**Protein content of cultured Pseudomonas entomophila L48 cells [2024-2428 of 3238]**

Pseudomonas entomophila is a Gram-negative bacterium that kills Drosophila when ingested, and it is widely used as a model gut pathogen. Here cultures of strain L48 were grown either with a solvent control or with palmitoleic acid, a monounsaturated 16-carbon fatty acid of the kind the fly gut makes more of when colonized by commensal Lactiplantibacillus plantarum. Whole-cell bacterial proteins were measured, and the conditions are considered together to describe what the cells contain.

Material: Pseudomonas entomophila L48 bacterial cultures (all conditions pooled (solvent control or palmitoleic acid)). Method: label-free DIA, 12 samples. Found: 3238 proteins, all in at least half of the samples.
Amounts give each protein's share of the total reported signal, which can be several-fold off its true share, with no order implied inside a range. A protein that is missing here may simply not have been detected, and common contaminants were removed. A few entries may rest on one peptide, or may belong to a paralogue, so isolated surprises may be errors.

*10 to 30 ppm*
aceK – Isocitrate dehydrogenase kinase/phosphatase
acs-2 – Acetyl-coenzyme A synthetase
alg8-2 – Glycosyl transferase Alg8
amiC – N-acetylmuramoyl-L-alanine amidase AmiC
anmK – Anhydro-N-acetylmuramic acid kinase
aprA – Metalloprotease AprA
aprF – Alkaline protease (AprA) secretion protein aprF
aroQ-1 – 3-dehydroquinate dehydratase
benD – Cis-1,2-dihydroxycyclohexa-3, 5-diene-1-carboxylate dehydrogenase,(Cis-1,2-dihydroxy-3, 4-cyclohexadiene-1-carboxylate dehydrogenase) (2-hydro-1,2-dihydroxybenzoate dehydrogenase) (DHB dehydrogenase)
bioD – ATP-dependent dethiobiotin synthetase BioD
bkdA1 – 2-oxoisovalerate dehydrogenase subunit alpha
bkdA2 – 2-oxoisovalerate dehydrogenase subunit beta
bpt – Aspartate/glutamate leucyltransferase
braZ – Branched-chain amino acid transport system carrier protein
cadR – Transcriptional regulator CadR
ccmC – Heme exporter protein C
ccoP-2 – Cbb3-type cytochrome c oxidase subunit
cmoA – Carboxy-S-adenosyl-L-methionine synthase
cobH – Precorrin-8X methylmutase
cobL – Precorrin-6Y C5,15-methyltransferase (Decarboxylating)
cobQ – Cobyric acid synthase
cobT – Nicotinate-nucleotide--dimethylbenzimidazole phosphoribosyltransferase
cumA – Mn2+ multicopper oxidase CumA
cycC-2 – Adenylyl-sulfate kinase
cysW – Sulfate transport system permease protein CysW
dht – D-hydantoinase/dihydropyrimidinase
dppC – Dipeptide ABC transporter, permease protein
dppF – ABC-type dipeptide transporter
dsbA – Thiol:disulfide interchange protein
dsbD-1 – Thiol:disulfide interchange protein DsbD
dut – Deoxyuridine 5'-triphosphate nucleotidohydrolase
estB – Carboxylesterase
eutB – Ethanolamine ammonia-lyase large subunit
exbD – Biopolymer transport protein ExbD
fdxA – Ferredoxin
fecA – Fe(III) dicitrate transport protein FecA
flgI – Flagellar P-ring protein
flgL – Flagellar hook-associated protein FlgL
folA – Dihydrofolate reductase
ftsQ – Cell division protein FtsQ
glgA – Glycogen synthase
gloB – Hydroxyacylglutathione hydrolase
gltP – Probable proton/glutamate-aspartate symporter
gmhA – Phosphoheptose isomerase
hemD – Uroporphyrinogen-III synthase
hisF – Imidazole glycerol phosphate synthase subunit HisF
holB – DNA polymerase III subunit delta'
hrpB – Helicase, ATP-dependent
ispD – 2-C-methyl-D-erythritol 4-phosphate cytidylyltransferase
ispE – 4-diphosphocytidyl-2-C-methyl-D-erythritol kinase
kup – Probable potassium transport system protein Kup
leuD – 3-isopropylmalate dehydratase small subunit
livK – Branched-chain amino acid ABC transporter, periplasmic amino acid-binding protein
livM – High-affinity branched-chain amino acid transport protein
lldP – L-lactate permease
lpxL – Lipid A biosynthesis acyltransferase
mccB – 3-methylcrotonyl-CoA carboxylase, beta subunit
mdtC – Multidrug resistance efflux pump
metW – Methionine biosynthesis protein MetW
mltD – Mannitol dehydrogenase
mltF – Membrane-bound lytic murein transglycosylase F
mmsB – 3-hydroxyisobutyrate dehydrogenase
mnmC – tRNA 5-methylaminomethyl-2-thiouridine biosynthesis bifunctional protein MnmC
mqo-3 – Probable malate:quinone oxidoreductase
mraZ – Transcriptional regulator MraZ
msrB – Peptide methionine sulfoxide reductase MsrB
mtlZ – Fructokinase
mutY – Adenine DNA glycosylase
nadD – Probable nicotinate-nucleotide adenylyltransferase
nfxB – Transcriptional regulator NfxB
nnrD – ADP-dependent (S)-NAD(P)H-hydrate dehydratase
ntrB – Sensory histidine kinase/phosphatase NtrB
nuoK – NADH-quinone oxidoreductase subunit K
pdxY – Pyridoxal kinase PdxY
phaD – Transcriptional regulator, TetR family
phhR – HTH-type transcriptional regulatory protein TyrR
plsB – Glycerol-3-phosphate acyltransferase
plsX – Phosphate acyltransferase
pncB-1 – Nicotinate phosphoribosyltransferase
pncB-2 – Nicotinate phosphoribosyltransferase
priA – ATP-dependent DNA helicase PriA
PSEEN0008 – FAD/NAD(P)-binding domain-containing protein
PSEEN0010 – Putative transcriptional regulator, LysR family
PSEEN0049 – Putative transferase
PSEEN0066 – Putative D-methionine-binding lipoprotein MetQ
PSEEN0082 – Putative DNAse I-like hydrolase
PSEEN0094 – Nucleoside transporter/FeoB GTPase Gate domain-containing protein
PSEEN0096 – Mce/MlaD domain-containing protein
PSEEN0097 – Putative ABC transporter, ATP-binding protein
PSEEN0139 – Putative signal transduction protein GGDEF/EAL domain
PSEEN0150 – Putative transcriptional factor-related protein
PSEEN0155 – Putative efflux transporter, membrane fusion protein
PSEEN0197 – cyclic-guanylate-specific phosphodiesterase
PSEEN0201 – Putative monooxygenase
PSEEN0244 – Putative hydrolase, haloacid dehalogenase family, subfamily IA, variant 3
PSEEN0255 – Putative phosphatase
PSEEN0257 – Putative epimerase
PSEEN0259 – WbqC family protein
PSEEN0271 – G domain-containing protein
PSEEN0279 – DarT domain-containing protein
PSEEN0286 – HDOD domain-containing protein
PSEEN0318 – Pyridoxal phosphate homeostasis protein
PSEEN0344 – Putative lipoprotein
PSEEN0345 – Putative 3-oxoacyl-[acyl-carrier-protein] synthase II
PSEEN0346 – 2,3-dihydroxy-2,3-dihydro-p-cumate dehydrogenase
PSEEN0368 – Putative thioredoxin
PSEEN0407 – Putative transcriptional regulator, AsnC family
PSEEN0411 – Putative peptide chain release factor
PSEEN0433 – Putative nucleotidyltransferase
PSEEN0434 – Putative DnaJ-like co-chaperone
PSEEN0437 – Putative DNA-binding response regulator, LuxR family
PSEEN0527 – Type VI secretion system baseplate subunit TssG
PSEEN0545 – DUF4265 domain-containing protein
PSEEN0573 – AB hydrolase-1 domain-containing protein
PSEEN0583 – Uncharacterized protein
PSEEN0656 – histidine kinase
PSEEN0675 – Putative hydroxydechloroatrazine ethylaminohydrolase, AtzB (Hydroxyatrazine hydrolase)
PSEEN0679 – Putative transcriptional regulator, TetR/AcrR family
PSEEN0698 – Putative transcriptional regulator, LysR family
PSEEN0713 – ABM domain-containing protein
PSEEN0740 – Putative membrane Zinc metallopeptidase, M50 family
PSEEN0792 – Protein-export membrane protein SecG
PSEEN0815 – Uncharacterized protein
PSEEN0819 – UPF0114 protein PSEEN0819
PSEEN0882 – Putative transcriptional regulator, MerR family
PSEEN0890 – Cupin fold metalloprotein WbuC cupin domain-containing protein
PSEEN0902 – Abasic site processing protein
PSEEN0926 – DUF1631 domain-containing protein
PSEEN0933 – Phosphofructokinase
PSEEN0947 – YkgJ family cysteine cluster protein
PSEEN0949 – Putative deoxycytidylate deaminase
PSEEN0951 – Putative sigma-54 dependent transcriptional regulator
PSEEN0961 – Uncharacterized protein
PSEEN0977 – Putative dehydrogenase, SDR family
PSEEN0978 – Putative dehydrogenase
PSEEN1062 – histidine kinase
PSEEN1079 – DUF3971 domain-containing protein
PSEEN1115 – DUF1513 domain-containing protein
PSEEN1125 – Putative nucleoside-diphosphate-sugar epimerases
PSEEN1178 – peptidoglycan glycosyltransferase
PSEEN1246 – Putative chemotaxis signal transduction protein CheW domain protein
PSEEN1248 – Chemotaxis protein CheW
PSEEN1249 – Chemotaxis protein CheA
PSEEN1257 – Putative lipoprotein
PSEEN1259 – Putative lipoprotein
PSEEN1260 – Lipoprotein
PSEEN1272 – Copper resistance protein D domain-containing protein
PSEEN1281 – Putative lipoprotein
PSEEN1296 – Transcriptional regulator
PSEEN1328 – Type II toxin-antitoxin system HipA family toxin
PSEEN1330 – HipA-like C-terminal domain-containing protein
PSEEN1357 – Uncharacterized protein
PSEEN1377 – Uncharacterized protein
PSEEN1382 – threonine-phosphate decarboxylase
PSEEN1428 – Putative transcriptional regulator, Cro/CI family
PSEEN1438 – Putative ABC transporter, periplasmic binding protein
PSEEN1449 – Putative lipoprotein VacJ-like
PSEEN1455 – Cation/acetate symporter ActP
PSEEN1463 – Putative oxidoreductase, short chain dehydrogenase/reductase family
PSEEN1478 – DSBA-like thioredoxin domain-containing protein
PSEEN1512 – Putative oxidoreductase, short chain dehydrogenase/reductase family
PSEEN1522 – Smr domain-containing protein
PSEEN1532 – DUF3509 domain-containing protein
PSEEN1545 – Putative magnesium/cobalt transporter, MIT family
PSEEN1546 – 1-acyl-sn-glycerol-3-phosphate acyltransferase
PSEEN1622 – Aminodeoxychorismate lyase
PSEEN1627 – Putative Deoxyribonuclease, TatD family
PSEEN1632 – DUF1285 domain-containing protein
PSEEN1643 – Putative transcriptional regulator, TetR family
PSEEN1644 – Putative hydrolase
PSEEN1676 – DUF808 domain-containing protein
PSEEN1677 – Putative sulfatase
PSEEN1679 – Nucleoside-binding outer membrane protein
PSEEN1694 – Putative bacteriocin production protein CvpA
PSEEN1702 – CN hydrolase domain-containing protein
PSEEN1712 – DUF2797 domain-containing protein
PSEEN1727 – VWFA domain-containing protein
PSEEN1739 – Uncharacterized protein
PSEEN1747 – CrfX protein
PSEEN1784 – Helicase
PSEEN1824 – Putative glutathionylspermidine synthase
PSEEN1855 – Putative amino acid ABC transporter, ATP-binding protein
PSEEN1879 – Putative deoxyribonuclease, TatD family
PSEEN1910 – 6-carboxy-5,6,7,8-tetrahydropterin synthase
PSEEN1928 – Putative acetyltransferase, GNAT family
PSEEN1932 – Putative oxidoreductase, short-chain dehydrogenase/reductase family
PSEEN1935 – MOSC domain-containing protein
PSEEN1936 – Putative 5'-nucleotidase
PSEEN1954 – Putative ribose ABC transporter, permease protein RbsC
PSEEN2026 – histidine kinase
PSEEN2032 – Putative aldehyde dehydrogenase
PSEEN2034 – Amino acid synthesis family protein
PSEEN2035 – Putative monooxygenase, bacterial luciferase family
PSEEN2064 – 2-hydroxychromene-2-carboxylate isomerase
PSEEN2079 – Translocation/assembly module TamB
PSEEN2089 – Putative DNA-binding response regulator
PSEEN2133 – Putative transcriptional regulator, LysR family
PSEEN2134 – Putative acetyltransferase, GNAT family
PSEEN2148 – Uncharacterized protein
PSEEN2152 – cysteine synthase
PSEEN2180 – Bacterial bifunctional deaminase-reductase C-terminal domain-containing protein
PSEEN2223 – Putative intracellular sulfur oxidation protein, DsrE-like
PSEEN2231 – Endonuclease GajA/Old nuclease/RecF-like AAA domain-containing protein
PSEEN2248 – HD domain-containing protein
PSEEN2261 – Putative transporter, sodium:sulfate symporter family
PSEEN2265 – histidine kinase
PSEEN2269 – Putative Sterol carrier protein, SCP-2 family
PSEEN2287 – Nitronate monooxygenase
PSEEN2288 – DUF2188 domain-containing protein
PSEEN2316 – Uncharacterized protein
PSEEN2349 – Protein phosphatase 2C domain-containing protein
PSEEN2369 – Putative transcriptional regulator, LysR family
PSEEN2423 – Putative methyl-accepting chemotaxis transducer/sensory box protein
PSEEN2433 – Cobaltochelatase subunit CobN
PSEEN2434 – Magnesium chelatase, subunit ChII
PSEEN2441 – O-antigen ligase-related domain-containing protein
PSEEN2442 – Putative transporter
PSEEN2443 – Putative oxidoreductase
PSEEN2449 – Putative glycosyl transferase, group 1 family protein
PSEEN2450 – Putative glycosyl transferase, group 2 family protein
PSEEN2468 – 4Fe4S-binding SPASM domain-containing protein
PSEEN2472 – Glycosyltransferase
PSEEN2473 – Putative PLP-dependent transaminase
PSEEN2476 – asparagine synthase (glutamine-hydrolyzing)
PSEEN2478 – LamG domain-containing protein
PSEEN2537 – Uncharacterized protein
PSEEN2542 – Putative PAS domain containing response regulator, LuxR family
PSEEN2544 – Putative long-chain-fatty-acid--CoA ligase
PSEEN2562 – Putative dioxygenase
PSEEN2587 – Putative oxidoreductase, short-chain dehydrogenase/reductase family
PSEEN2619 – DUF3422 family protein
PSEEN2717 – Putative non-ribosomal peptide synthetase
PSEEN2718 – Putative Polyketide Synthase (Terminal component)
PSEEN2731 – Zinc-type alcohol dehydrogenase-like protein
PSEEN2750 – Putative outer membrane ferric siderophore receptor
PSEEN2773 – Putative hydrolase, alpha/beta fold family
PSEEN2786 – Putative fatty acid desaturase
PSEEN2819 – Putative ABC efflux transporter, permease/ATP-binding protein
PSEEN2870 – DJ-1/PfpI domain-containing protein
PSEEN2879 – Putative sugar diacid utilization regulator
PSEEN2880 – Putative tartrate transporter
PSEEN2884 – Putative transcriptional regulator, LuxR family
PSEEN2894 – Putative transcriptional regulator, LysR family
PSEEN2916 – Putative transcriptional regulator, TetR family
PSEEN2977 – Quinohemoprotein amine dehydrogenase 60 kDa subunit
PSEEN2994 – Putative transcriptional regulator, MarR family
PSEEN3020 – Uncharacterized protein
PSEEN3022 – Uncharacterized protein
PSEEN3082 – Termination factor Rho
PSEEN3155 – Putative sigma-54 dependent transcriptional regulator
PSEEN3159 – Putative acetoacetyl-CoA synthetase
PSEEN3184 – DUF4296 domain-containing protein
PSEEN3191 – Uncharacterized protein
PSEEN3208 – Putative tetrapyrrole methyltransferase CobF
PSEEN3217 – Putative acetyltransferase, GNAT family
PSEEN3255 – Putative N-carbamoyl-beta-alanine amidohydrolase
PSEEN3323 – Putative transcriptional regulator, LysR family
PSEEN3328 – Putative thioesterase involved in non-ribosomal peptide biosynthesis
PSEEN3368 – Putative transcriptional regulator, LysR family
PSEEN3388 – Putative enoyl-CoA hydratase
PSEEN3389 – Biotin carboxylase
PSEEN3390 – Putative transcriptional regulator, Cro/CI family
PSEEN3392 – DUF4880 domain-containing protein
PSEEN3402 – Putative response regulator
PSEEN3413 – Nuclear transport factor 2 family protein
PSEEN3422 – CENP-V/GFA domain-containing protein
PSEEN3456 – Sel1 repeat family protein
PSEEN3459 – Probable alginate O-acetylase AlgJ
PSEEN3460 – Alginate biosynthesis protein AlgF
PSEEN3461 – Alginate biosynthesis protein AlgX
PSEEN3466 – Phosphate transporter
PSEEN3512 – Putative lipoprotein
PSEEN3514 – Uncharacterized protein
PSEEN3533 – Putative multicomponent potassium-proton antiporter, subunit A/B (PhaAB)
PSEEN3535 – Putative multicomponent potassium-proton antiporter, subunit D (PhaD)
PSEEN3560 – Methyltransferase type 11 domain-containing protein
PSEEN3564 – Putative ABC transporter, periplamic binding protein
PSEEN3566 – Inner membrane ABC transporter permease protein YejB
PSEEN3567 – Putative ABC transporter, permease protein
PSEEN3579 – ORC1/DEAH AAA+ ATPase domain-containing protein
PSEEN3581 – Putative transcriptional regulator, LuxR family
PSEEN3594 – Type VI secretion system tip protein VgrG
PSEEN3602 – Uncharacterized protein
PSEEN3613 – Putative hydrolase, alpha/beta fold family
PSEEN3630 – Thioesterase domain-containing protein
PSEEN3656 – Solute-binding protein family 3/N-terminal domain-containing protein
PSEEN3673 – Nucleotidyltransferase family protein
PSEEN3685 – Lipoprotein
PSEEN3699 – Putative VacJ lipoprotein
PSEEN3735 – Putative chemotaxis protein CheV
PSEEN3750 – Putative methyl-accepting chemotaxis histidine kinase
PSEEN3786 – DUF2802 domain-containing protein
PSEEN3810 – Putative sensor histidine kinase/response regulator (Hybrid)
PSEEN3851 – Glutamine synthetase
PSEEN3860 – Putative oxidase
PSEEN3906 – YCII-related domain-containing protein
PSEEN3908 – Putative two-component response regulator
PSEEN3913 – Putative transcriptional regulator, AraC family
PSEEN3920 – PNPLA domain-containing protein
PSEEN3930 – tRNA-uridine aminocarboxypropyltransferase
PSEEN3932 – Putative transcriptional regulator, LysR family
PSEEN3933 – Putative agmatinase
PSEEN3956 – phosphoenolpyruvate mutase
PSEEN3962 – Putative hydrolase, alpha/beta fold family
PSEEN3965 – N-acetyltransferase
PSEEN3991 – Uncharacterized protein
PSEEN4006 – Uncharacterized protein
PSEEN4028 – Putative HNH nuclease YajD
PSEEN4034 – YcgL domain-containing protein PSEEN4034
PSEEN4041 – Putative transcriptional regulator, AsnC familiy
PSEEN4042 – Putative molybdopterin oxidoreductase, alpha subunit
PSEEN4046 – Putative transcriptional regulator, LysR family
PSEEN4070 – Putative beta-barrel assembly-enhancing protease
PSEEN4077 – Putative chloramphenicol acetyltransferase
PSEEN4120 – Putative transcriptional regulator, LysR family
PSEEN4126 – AMP nucleosidase
PSEEN4182 – Putative phage Major tail protein
PSEEN4195 – S-formylglutathione hydrolase
PSEEN4233 – Putative 23S rRNA m1G745 methyltransferase RrmA
PSEEN4243 – Putative transcriptional regulator, TetR family
PSEEN4255 – Putative sodium/hydrogen exchanger family protein
PSEEN4299 – FAD assembly factor SdhE
PSEEN4302 – histidine kinase
PSEEN4305 – Putative tricarboxylate transport protein TctC
PSEEN4329 – Glycerophosphodiester phosphodiesterase
PSEEN4330 – DUF4917 family protein
PSEEN4369 – Uncharacterized protein
PSEEN4371 – Proteinase inhibitor I42 chagasin domain-containing protein
PSEEN4381 – Putative Glutamine--fructose-6-phosphate transaminase
PSEEN4396 – Putative transcriptional regulator, LysR family
PSEEN4398 – Putative peptidase, M23/M37 family
PSEEN4432 – HTH-type transcriptional regulatory protein TyrR
PSEEN4455 – Putative Lipopolysaccharide kinase InaA
PSEEN4500 – Lipoprotein YgdI/YgdR-like SH3-like domain-containing protein
PSEEN4513 – Z-ring associated protein G
PSEEN4547 – Multidrug transporter
PSEEN4550 – Uncharacterized protein
PSEEN4555 – Putative transcriptional regulator, LysR family
PSEEN4556 – Putative universal stress protein family
PSEEN4613 – Putative transcriptional regulator, IclR family
PSEEN4620 – Putative flavodoxin
PSEEN4625 – Putative type III effector HopPmaJ
PSEEN4679 – Purine nucleoside phosphorylase
PSEEN4722 – Putative ABC transporter, periplasmic binding protein
PSEEN4748 – Putative LpxA-type transferase
PSEEN4781 – Putative transcriptional regulator, LysR family
PSEEN4789 – NYN domain-containing protein
PSEEN4832 – Putative 3-methyladenine DNA glycosylase
PSEEN4875 – Putative virulence-assiciated protein MvpT
PSEEN4881 – Copper chaperone PCu(A)C
PSEEN4884 – PepSY domain-containing protein
PSEEN4893 – L-methionine sulfoximine/L-methionine sulfone acetyltransferase
PSEEN4894 – Putative acetyl transferase, GNAT family
PSEEN4917 – Branched-chain amino acid ABC transporter, periplasmic amino acid-binding protein
PSEEN4925 – Putative Fe-S oxidase, SAM-binding
PSEEN4947 – tRNA threonylcarbamoyladenosine biosynthesis protein TsaE
PSEEN4957 – Putative flagellar motor MotB protein
PSEEN4994 – GNAT family N-acetyltransferase
PSEEN5010 – Uncharacterized protein
PSEEN5030 – Membrane-bound lytic murein transglycosylase A
PSEEN5036 – Inclusion body protein
PSEEN5043 – UPF0312 protein PSEEN5043
PSEEN5045 – Tryptophan 2-monooxygenase
PSEEN5051 – Chemotaxis protein CheA
PSEEN5108 – YkgJ family cysteine cluster protein
PSEEN5130 – Putative exonuclease
PSEEN5149 – Putative glutathione S-transferase
PSEEN5176 – Putative oxidoreductase, FMN-binding
PSEEN5200 – Probable Fe(2+)-trafficking protein
PSEEN5272 – Uncharacterized protein
PSEEN5324 – Putative ABC transporter, permease protein
PSEEN5338 – VTT domain-containing protein
PSEEN5370 – Putative glycosyl transferase, family 2
PSEEN5401 – Putative oxidoreductase, FAD-binding
PSEEN5409 – cyclic-guanylate-specific phosphodiesterase
PSEEN5430 – Putative periplasmic binding protein
PSEEN5466 – Putative metal ion transporter
PSEEN5528 – Putative polyketide synthase
PSEEN5530 – Putative polyketide synthase
PSEEN5531 – Putative polyketide synthase
ptsN – Phosphotransferase system, nitrogen regulatory IIA protein
queC – 7-cyano-7-deazaguanine synthase
rbsD – D-ribose pyranase
rbsK – Ribokinase
rdgB – dITP/XTP pyrophosphatase
recQ – DNA helicase RecQ
rlmM – Ribosomal RNA large subunit methyltransferase M
rluE – Pseudouridine synthase
rmlD – dTDP-4-dehydrorhamnose reductase
rubB – Rubredoxin-NAD(+) reductase
smc – Chromosome partition protein Smc
ssuE – NAD(P)H-dependent FMN reductase
tatB – Sec-independent protein translocase protein TatB
trmL – tRNA (cytidine(34)-2'-O)-methyltransferase
trpF – N-(5'-phosphoribosyl)anthranilate isomerase
trpG – Anthranilate synthase component II (Glutamine amido-transferase)
truA – tRNA pseudouridine synthase A
truD – tRNA pseudouridine synthase D
ttgR – Transcriptional regulator TtgR for multidrug efflux pump (TetR/AcrR family)
tusA – Sulfur carrier protein TusA
uvrC – UvrABC system protein C
vapC – Ribonuclease VapC
waaA – 3-deoxy-D-manno-octulosonic acid transferase
xseB – Exodeoxyribonuclease 7 small subunit
zwf-3 – Glucose-6-phosphate 1-dehydrogenase